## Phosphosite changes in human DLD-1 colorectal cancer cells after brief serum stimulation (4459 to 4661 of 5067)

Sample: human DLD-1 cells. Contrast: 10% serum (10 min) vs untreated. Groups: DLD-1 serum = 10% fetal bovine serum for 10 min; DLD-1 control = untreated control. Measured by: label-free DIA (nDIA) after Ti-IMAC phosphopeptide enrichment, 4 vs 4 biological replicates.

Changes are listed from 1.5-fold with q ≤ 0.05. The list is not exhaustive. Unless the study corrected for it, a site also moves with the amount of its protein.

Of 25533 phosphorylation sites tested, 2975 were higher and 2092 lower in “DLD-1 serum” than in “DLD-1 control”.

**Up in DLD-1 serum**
Gene	Site	Protein id	Name	Fold change	q
NUP98	T670	P52948	Nuclear pore complex protein Nup98-Nup96	1.9-fold	5e-05
RRP1B	S706	Q14684	Ribosomal RNA processing protein 1 homolog B	1.9-fold	0.0001
AHNAK	T4766	Q09666	Neuroblast differentiation-associated protein AHNAK	1.9-fold	0.001
HIVEP1	S1749	P15822	Zinc finger protein 40	1.9-fold	0.03
LAMTOR1	S63	Q6IAA8	Ragulator complex protein LAMTOR1	1.9-fold	0.04
APBB2	S123	Q92870	Amyloid beta precursor protein binding family B member 2	1.9-fold	6e-05
IFNGR1	S399	P15260	Interferon gamma receptor 1	1.9-fold	0.01
SMC5	S35	Q8IY18	Structural maintenance of chromosomes protein 5	1.9-fold	0.0003
LARP4B	S398	Q92615	La-related protein 4B	1.9-fold	0.0005
GIPC1	S225	O14908	PDZ domain-containing protein GIPC1	1.9-fold	0.04
JUND	S100	P17535	Transcription factor JunD	1.9-fold	0.0001
GPATCH2L	S447	Q9NWQ4	G patch domain-containing protein 2-like	1.9-fold	0.0008
NDEL1	T219	Q9GZM8	Nuclear distribution protein nudE-like 1	1.9-fold	0.02
DFFA	S232	O00273	DNA fragmentation factor subunit alpha	1.9-fold	0.03
NEMF	S831	O60524	Ribosome quality control complex subunit NEMF	1.9-fold	0.0007
PWWP2B	S250	Q6NUJ5	PWWP domain-containing protein 2B	1.9-fold	0.004
SPECC1	S131	Q5M775	Cytospin-B	1.9-fold	0.02
RBM10	S531	P98175	RNA-binding protein 10	1.9-fold	0.0005
OCLN	S369	Q16625	Occludin	1.9-fold	0.0002
PKP4	S406	Q99569	Plakophilin-4	1.9-fold	0.02
ZC3H7B	T224	Q9UGR2	Zinc finger CCCH domain-containing protein 7B	1.9-fold	0.01
RTKN	S30	Q9BST9	Rhotekin	1.9-fold	0.0007
ARHGAP32	S1168	A7KAX9	Rho GTPase-activating protein 32	1.9-fold	0.005
PRRC2B	S1224	Q5JSZ5	Protein PRRC2B	1.9-fold	0.03
POLD3	S458	Q15054	DNA polymerase delta subunit 3	1.9-fold	0.001
PRRC2C	T1980	Q9Y520	Protein PRRC2C	1.9-fold	0.007
ACIN1	S710	Q9UKV3	Apoptotic chromatin condensation inducer in the nucleus	1.9-fold	0.03
MKI67	S1983	P46013	Proliferation marker protein Ki-67	1.9-fold	0.002
AFDN	S1774	P55196	Afadin	1.9-fold	0.02
PRCC	S241	Q92733	Proline-rich protein PRCC	1.9-fold	0.0005
RTN4	S107	Q9NQC3	Reticulon-4	1.9-fold	0.0003
PXN	S137	P49023	Paxillin	1.9-fold	0.0003
CTDSPL2	S104	Q05D32	CTD small phosphatase-like protein 2	1.9-fold	0.0009
CCDC6	T380	Q16204	Coiled-coil domain-containing protein 6	1.9-fold	0.0007
MISP	T287	Q8IVT2	Mitotic interactor and substrate of PLK1	1.9-fold	6e-05
TNRC6B	S421	Q9UPQ9	Trinucleotide repeat-containing gene 6B protein	1.9-fold	0.02
ZFHX3	S2786	Q15911	Zinc finger homeobox protein 3	1.9-fold	0.02
TRIP6	S142	Q15654	Thyroid receptor-interacting protein 6	1.9-fold	0.0006
AKAP10	S187	O43572	A-kinase anchor protein 10, mitochondrial	1.9-fold	0.0001
CREB1	S128	P16220	Cyclic AMP-responsive element-binding protein 1	1.9-fold	0.02
MKI67	T1923	P46013	Proliferation marker protein Ki-67	1.9-fold	0.04
RBM33	S481	Q96EV2	RNA-binding protein 33	1.9-fold	0.01
FAM83G	S634	A6ND36	Protein FAM83G	1.9-fold	0.01
CDCA3	S87	Q99618	Cell division cycle-associated protein 3	1.9-fold	1e-05
TRIM28	S489	Q13263	Transcription intermediary factor 1-beta	1.9-fold	0.0002
GORASP2	T222	Q9H8Y8	Golgi reassembly-stacking protein 2	1.9-fold	0.0001
CBX4	S182	O00257	E3 SUMO-protein ligase CBX4	1.9-fold	0.001
MICAL3	S1310	Q7RTP6	[F-actin]-monooxygenase MICAL3	1.9-fold	0.0003
VPS26B	S304	Q4G0F5	Vacuolar protein sorting-associated protein 26B	1.9-fold	0.01
ZNF609	S467	O15014	Zinc finger protein 609	1.9-fold	9e-05
EML3	S198	Q32P44	Echinoderm microtubule-associated protein-like 3	1.9-fold	0.007
POLR1F	S316	Q3B726	DNA-directed RNA polymerase I subunit RPA43	1.9-fold	0.0002
PRR12	S386	Q9ULL5	Proline-rich protein 12	1.9-fold	0.001
CRTC2	S624	Q53ET0	CREB-regulated transcription coactivator 2	1.9-fold	0.02
RBM14	S618	Q96PK6	RNA-binding protein 14	1.9-fold	0.001
EXO1	S376	Q9UQ84	Exonuclease 1	1.9-fold	0.002
WIZ	S1017	O95785	Protein Wiz	1.9-fold	0.0001
WIZ	S1012	O95785	Protein Wiz	1.9-fold	0.0001
NOLC1	S686	Q14978	Nucleolar and coiled-body phosphoprotein 1	1.9-fold	0.0006
DOCK1	S1743	Q14185	Dedicator of cytokinesis protein 1	1.9-fold	7e-05
SIPA1L1	T1583	O43166	Signal-induced proliferation-associated 1-like protein 1	1.9-fold	0.03
DOK1	S291	Q99704	Docking protein 1	1.9-fold	0.002
REPS1	S272	Q96D71	RalBP1-associated Eps domain-containing protein 1	1.9-fold	8e-05
ZYX	S344	Q15942	Zyxin	1.9-fold	3e-05
ATG2B	S255	Q96BY7	Autophagy-related protein 2 homolog B	1.9-fold	0.002
CORO1B	S413	Q9BR76	Coronin-1B	1.9-fold	0.004
KATNIP	S368	O60303	Katanin-interacting protein	1.9-fold	0.02
RITA1	S248	Q96K30	RBPJ-interacting and tubulin-associated protein 1	1.9-fold	0.0008
PRRC2A	S1219	P48634	Protein PRRC2A	1.8-fold	0.001
MICALL2	S660	Q8IY33	MICAL-like protein 2	1.8-fold	0.03
MICALL2	S658	Q8IY33	MICAL-like protein 2	1.8-fold	0.03
TOM1	S462	O60784	Target of Myb1 membrane trafficking protein	1.8-fold	0.0009
FLNB	S833	O75369	Filamin-B	1.8-fold	0.03
NCOR1	S1592	O75376	Nuclear receptor corepressor 1	1.8-fold	0.0005
NUP107	S11	P57740	Nuclear pore complex protein Nup107	1.8-fold	0.0003
SLC23A2	S81	Q9UGH3	Solute carrier family 23 member 2	1.8-fold	0.01
PFKFB2	S483	O60825	6-phosphofructo-2-kinase/fructose-2,6-bisphosphatase 2	1.8-fold	0.001
ARHGAP29	S179	Q52LW3	Rho GTPase-activating protein 29	1.8-fold	0.004
AJUBA	S119	Q96IF1	LIM domain-containing protein ajuba	1.8-fold	6e-05
DENND2B	S622	P78524	DENN domain-containing protein 2B	1.8-fold	0.004
KMT2D	S3199	O14686	Histone-lysine N-methyltransferase 2D	1.8-fold	0.0004
MOCS2	S20	O96007	Molybdopterin synthase catalytic subunit	1.8-fold	0.009
NUMA1	S1830	Q14980	Nuclear mitotic apparatus protein 1	1.8-fold	0.03
LASP1	S146	Q14847	LIM and SH3 domain protein 1	1.8-fold	1e-05
RIOK3	S112	O14730	Serine/threonine-protein kinase RIO3	1.8-fold	0.0008
KIAA1217	S1684	Q5T5P2	Sickle tail protein homolog	1.8-fold	0.02
L3MBTL3	S75	Q96JM7	Lethal(3)malignant brain tumor-like protein 3	1.8-fold	0.004
CTTN	S418	Q14247	Src substrate cortactin	1.8-fold	0.001
WDR62	S1348	O43379	WD repeat-containing protein 62	1.8-fold	6e-05
TRIM24	S110	O15164	Transcription intermediary factor 1-alpha	1.8-fold	0.008
SUGP1	S409	Q8IWZ8	SURP and G-patch domain-containing protein 1	1.8-fold	0.0009
GOLGA5	S116	Q8TBA6	Golgin subfamily A member 5	1.8-fold	7e-05
ARHGAP21	S1669	Q5T5U3	Rho GTPase-activating protein 21	1.8-fold	0.0008
CENPC	S447	Q03188	Centromere protein C	1.8-fold	0.04
MORC2	S696	Q9Y6X9	ATPase MORC2	1.8-fold	0.0001
ZFHX3	S2801	Q15911	Zinc finger homeobox protein 3	1.8-fold	0.005
GIT1	S592	Q9Y2X7	ARF GTPase-activating protein GIT1	1.8-fold	0.009
ZFYVE16	S815	Q7Z3T8	Zinc finger FYVE domain-containing protein 16	1.8-fold	0.004
PHACTR2	S522	O75167	Phosphatase and actin regulator 2	1.8-fold	0.003
PPP1R13L	S567	Q8WUF5	RelA-associated inhibitor	1.8-fold	0.0002
ABCF1	S166	Q8NE71	ATP-binding cassette sub-family F member 1	1.8-fold	0.003
SATB2	S303	Q9UPW6	DNA-binding protein SATB2	1.8-fold	0.009
PLEKHA3	S244	Q9HB20	Pleckstrin homology domain-containing family A member 3	1.8-fold	0.04
NUP188	S1717	Q5SRE5	Nucleoporin NUP188	1.8-fold	0.003
RBM12B	S591	Q8IXT5	RNA-binding protein 12B	1.8-fold	0.01
FGD6	S605	Q6ZV73	FYVE, RhoGEF and PH domain-containing protein 6	1.8-fold	0.02
LRBA	S1231	P50851	Lipopolysaccharide-responsive and beige-like anchor protein	1.8-fold	0.003
NF1	S2521	P21359	Neurofibromin	1.8-fold	0.0009
ARHGAP32	S856	A7KAX9	Rho GTPase-activating protein 32	1.8-fold	0.0002
YEATS2	S473	Q9ULM3	YEATS domain-containing protein 2	1.8-fold	0.04
SHTN1	S249	A0MZ66	Shootin-1	1.8-fold	0.0001
FLNA	S2526	P21333	Filamin-A	1.8-fold	0.03
PAK2	S55	Q13177	Serine/threonine-protein kinase PAK 2	1.8-fold	0.0002
CRYBG3	S636	Q68DQ2	Very large A-kinase anchor protein	1.8-fold	0.0004
TRIM33	S644	Q9UPN9	E3 ubiquitin-protein ligase TRIM33	1.8-fold	0.001
ITPKA	S95	P23677	Inositol-trisphosphate 3-kinase A	1.8-fold	0.02
WDR44	S262	Q5JSH3	WD repeat-containing protein 44	1.8-fold	0.0002
PIK3C2A	S1553	O00443	Phosphatidylinositol 4-phosphate 3-kinase C2 domain-containing subunit alpha	1.8-fold	0.02
FAM83H	S998	Q6ZRV2	Protein FAM83H	1.8-fold	0.0001
PKN2	T121	Q16513	Serine/threonine-protein kinase N2	1.8-fold	0.01
ADAT1	S227	Q9BUB4	tRNA-specific adenosine deaminase 1	1.8-fold	0.02
CYBA	S168	P13498	Cytochrome b-245 light chain	1.8-fold	0.003
WDR59	S830	Q6PJI9	GATOR2 complex protein WDR59	1.8-fold	0.0008
RACGAP1	S203	Q9H0H5	Rac GTPase-activating protein 1	1.8-fold	0.0007
TPD52L1	S86	Q16890	Tumor protein D53	1.8-fold	0.05
EIF4EBP2	S65	Q13542	Eukaryotic translation initiation factor 4E-binding protein 2	1.8-fold	0.01
OSBPL8	S305	Q9BZF1	Oxysterol-binding protein-related protein 8	1.8-fold	0.02
ATF7	Y162	P17544	Cyclic AMP-dependent transcription factor ATF-7	1.8-fold	0.04
STK10	T952	O94804	Serine/threonine-protein kinase 10	1.8-fold	4e-05
DR1	S106	Q01658	Protein Dr1	1.8-fold	0.01
NEDD4L	T318	Q96PU5	E3 ubiquitin-protein ligase NEDD4-like	1.8-fold	0.001
RAPGEF6	S1073	Q8TEU7	Rap guanine nucleotide exchange factor 6	1.8-fold	0.04
BCL9L	S1454	Q86UU0	B-cell CLL/lymphoma 9-like protein	1.8-fold	0.004
HERC2	S1588	O95714	E3 ubiquitin-protein ligase HERC2	1.8-fold	0.04
PRR12	Y266	Q9ULL5	Proline-rich protein 12	1.8-fold	0.04
SRRM2	S1152	Q9UQ35	Serine/arginine repetitive matrix protein 2	1.8-fold	0.003
NUP98	S612	P52948	Nuclear pore complex protein Nup98-Nup96	1.8-fold	9e-05
MAST4	S1779	O15021	Microtubule-associated serine/threonine-protein kinase 4	1.8-fold	0.0007
TRERF1	T746	Q96PN7	Transcriptional-regulating factor 1	1.8-fold	0.04
BORCS6	T196	Q96GS4	BLOC-1-related complex subunit 6	1.8-fold	0.0006
SHROOM3	S1441	Q8TF72	Protein Shroom3	1.8-fold	0.0002
NHSL1	S1233	Q5SYE7	NHS-like protein 1	1.8-fold	0.0003
MYCBP2	S3505	O75592	E3 ubiquitin-protein ligase MYCBP2	1.8-fold	2e-05
RC3H2	S808	Q9HBD1	Roquin-2	1.8-fold	0.01
PML	T867	P29590	Protein PML	1.8-fold	0.03
RTKN	S232	Q9BST9	Rhotekin	1.8-fold	0.04
KMT2D	S2640	O14686	Histone-lysine N-methyltransferase 2D	1.8-fold	0.008
MTMR6	S561	Q9Y217	Phosphatidylinositol-3,5-bisphosphate 3-phosphatase MTMR6	1.8-fold	0.0004
GIT2	S614	Q14161	ARF GTPase-activating protein GIT2	1.8-fold	0.003
AMACR	S324	Q9UHK6	Alpha-methylacyl-CoA racemase	1.8-fold	0.01
MIDEAS	S636	Q6PJG2	Mitotic deacetylase-associated SANT domain protein	1.8-fold	0.04
SLC25A46	S34	Q96AG3	Mitochondrial outer membrane protein SLC25A46	1.8-fold	0.0009
BBX	S243	Q8WY36	HMG box transcription factor BBX	1.8-fold	0.0008
SHKBP1	S144	Q8TBC3	SH3KBP1-binding protein 1	1.8-fold	0.002
SLX9	T34	Q9NSI2	Ribosome biogenesis protein SLX9 homolog	1.8-fold	0.02
NCK1	Y105	P16333	SH2/SH3 adapter protein NCK1	1.8-fold	0.0007
DENND4C	S1346	Q5VZ89	DENN domain-containing protein 4C	1.8-fold	0.004
MGA	S851	Q8IWI9	MAX gene-associated protein	1.8-fold	0.0008
WASF2	S293	Q9Y6W5	Actin-binding protein WASF2	1.8-fold	0.02
CTDP1	S839	Q9Y5B0	RNA polymerase II subunit A C-terminal domain phosphatase	1.8-fold	0.0002
CHD2	S1728	O14647	Chromodomain-helicase-DNA-binding protein 2	1.8-fold	0.008
RAVER1	T463	Q8IY67	Ribonucleoprotein PTB-binding 1	1.8-fold	0.0003
TXLNG	S97	Q9NUQ3	Gamma-taxilin	1.8-fold	0.005
YAP1	S367	P46937	Transcriptional coactivator YAP1	1.8-fold	9e-05
TGFB1I1	S137	O43294	Transforming growth factor beta-1-induced transcript 1 protein	1.8-fold	0.05
TNKS1BP1	S1103	Q9C0C2	182 kDa tankyrase-1-binding protein	1.8-fold	0.0001
PHLDB2	T574	Q86SQ0	Pleckstrin homology-like domain family B member 2	1.8-fold	0.002
PKN1	S573	Q16512	Serine/threonine-protein kinase N1	1.8-fold	0.01
PRKD3	T535	O94806	Serine/threonine-protein kinase D3	1.8-fold	0.05
TP53BP1	T1056	Q12888	TP53-binding protein 1	1.8-fold	0.005
LIMA1	S369	Q9UHB6	LIM domain and actin-binding protein 1	1.8-fold	0.0003
FNBP1L	S488	Q5T0N5	Formin-binding protein 1-like	1.8-fold	6e-05
ATXN2	S865	Q99700	Ataxin-2	1.8-fold	0.0006
SLC12A4	S47	Q9UP95	Solute carrier family 12 member 4	1.8-fold	0.008
CBL	S619	P22681	E3 ubiquitin-protein ligase CBL	1.8-fold	0.001
ASH1L	S557	Q9NR48	Histone-lysine N-methyltransferase ASH1L	1.8-fold	0.002
ENTR1	S243	Q96C92	Endosome-associated-trafficking regulator 1	1.8-fold	0.0003
GPBP1	S381	Q86WP2	Vasculin	1.8-fold	0.02
UBAP2L	S439	Q14157	Ubiquitin-associated protein 2-like	1.8-fold	0.03
DCAF12	S15	Q5T6F0	DDB1- and CUL4-associated factor 12	1.8-fold	8e-05
ZZEF1	S1464	O43149	Zinc finger ZZ-type and EF-hand domain-containing protein 1	1.8-fold	0.004
RPS3	T242	P23396	Small ribosomal subunit protein uS3	1.8-fold	0.004
CDC42BPA	S1545	Q5VT25	Serine/threonine-protein kinase MRCK alpha	1.8-fold	0.002
NEDD4L	S342	Q96PU5	E3 ubiquitin-protein ligase NEDD4-like	1.8-fold	0.0008
KIAA1671	T1179	Q9BY89	Uncharacterized protein KIAA1671	1.8-fold	0.004
NF1	S2597	P21359	Neurofibromin	1.8-fold	0.009
NKTR	S617	P30414	NK-tumor recognition protein	1.8-fold	0.04
MYO9B	S1405	Q13459	Unconventional myosin-IXb	1.8-fold	0.002
AKAP9	S3842	Q99996	A-kinase anchor protein 9	1.8-fold	0.001
ARFGAP1	T189	Q8N6T3	ADP-ribosylation factor GTPase-activating protein 1	1.8-fold	8e-05
MKI67	S2793	P46013	Proliferation marker protein Ki-67	1.8-fold	0.02
CUX1	S1496	P39880	Homeobox protein cut-like 1	1.8-fold	0.03
CRACR2A	S440	Q9BSW2	EF-hand calcium-binding domain-containing protein 4B	1.8-fold	0.0002
MAP2K2	S222	P36507	Dual specificity mitogen-activated protein kinase kinase 2	1.8-fold	0.02
MICALL1	S414	Q8N3F8	MICAL-like protein 1	1.8-fold	0.01
FOXP4	S554	Q8IVH2	Forkhead box protein P4	1.8-fold	0.004
CDCA2	S591	Q69YH5	Cell division cycle-associated protein 2	1.8-fold	0.005
RIPK1	S320	Q13546	Receptor-interacting serine/threonine-protein kinase 1	1.8-fold	0.002
RAB3IL1	S168	Q8TBN0	Guanine nucleotide exchange factor for Rab-3A	1.8-fold	0.0008
PRRC2C	S1246	Q9Y520	Protein PRRC2C	1.8-fold	0.02
EPB41L2	S402	O43491	Band 4.1-like protein 2	1.8-fold	0.009
GTF2I	S210	P78347	General transcription factor II-I	1.8-fold	0.02
NUP214	T1203	P35658	Nuclear pore complex protein Nup214	1.7-fold	0.01